**ADP-ribosylation factor (DKEY-238C7.11), Danio rerio [Q6P5M5]**

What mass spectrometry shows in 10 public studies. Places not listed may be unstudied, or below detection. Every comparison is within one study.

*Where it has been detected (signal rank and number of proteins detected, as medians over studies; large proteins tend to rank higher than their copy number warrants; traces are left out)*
* endothelial cells | #210 of 2000 (1 study)
* PAC2 cells | #570 of 6400 (1 study)
* embryo | #650 of 7700 (1 study)
* liver | #690 of 5200 (1 study)
* eye | #780 of 2700 (1 study)
* larva | #1200 of 6000 (1 study)
* tectum and habenula | #420 of 720 (1 study)
* telencephalon | #450 of 700 (1 study)
* larval trunk | #1500 of 5700 (1 study)
* sperm | #2400 of 4700 (1 study)

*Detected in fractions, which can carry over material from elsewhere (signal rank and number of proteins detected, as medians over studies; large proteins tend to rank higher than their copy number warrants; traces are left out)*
* lens, nucleus | #420 of 1500 (1 study)